**rab-8 (RAB family), Caenorhabditis elegans**

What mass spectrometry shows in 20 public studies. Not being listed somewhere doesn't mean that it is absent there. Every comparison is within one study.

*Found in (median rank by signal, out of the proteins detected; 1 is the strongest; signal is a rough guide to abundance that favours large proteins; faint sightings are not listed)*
  young adult  no. 790 of 4900 (3 studies, 760 to 1800)
  whole animal  no. 1400 of 5500 (2 studies, 1200 to 1600)
  whole body  no. 1400 of 5100 (3 studies, 1200 to 2000)
  whole organism  no. 1200 of 3800 (7 studies, 190 to 2200)
  embryo  no. 950 of 1900 (1 study)
  dauer larva  no. 1500 of 3100 (1 study)
  adult worm  no. 1200 of 2100 (1 study)
  larva  no. 1600 of 3300 (1 study)
  gonad  no. 1700 of 2500 (1 study)

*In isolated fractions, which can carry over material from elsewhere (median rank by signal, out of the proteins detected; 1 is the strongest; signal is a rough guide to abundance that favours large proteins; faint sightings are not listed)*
  whole animal, polysomes  no. 810 of 2900 (1 study)

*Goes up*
  adult day 10 vs adult day 5 — single whole adult Caenorhabditis elegans worms — 2.2-fold (n=10)

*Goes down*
  adult day 5 vs adult day 1 — single whole adult Caenorhabditis elegans worms — 1.6-fold (n=11)
  5-Ph-IAA-AM (SNA-3 degron depletion) vs DMSO — embryo extracts of C. elegans expressing GFP-tagged SNA-2 and auxin-degron-tagged SNA-3 — 3.1-fold (n=2)
  UV-B (60 mJ/cm2, 6 h) vs mock treatment — whole L1 larvae of Caenorhabditis elegans lin-52(n771) mutants — 1.6-fold (n=5)

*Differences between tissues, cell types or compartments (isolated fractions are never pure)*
  gonad vs intestine, tissue pooled from five worms — Caenorhabditis elegans — 3.3-fold higher (n=4)